Eukaryotic translation initiation factor 5A (EIF5A) in Felis catus

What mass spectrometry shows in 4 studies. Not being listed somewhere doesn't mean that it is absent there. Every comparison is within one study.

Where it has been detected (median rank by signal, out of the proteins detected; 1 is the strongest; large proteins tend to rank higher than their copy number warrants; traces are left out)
- oocytes  #210 of 3200 (1 study)
- renal medulla  #380 of 2400 (1 study)
- renal cortex  #510 of 2600 (1 study)
- brain  #370 of 1300 (1 study)
- blood serum  #430 of 1600 (1 study)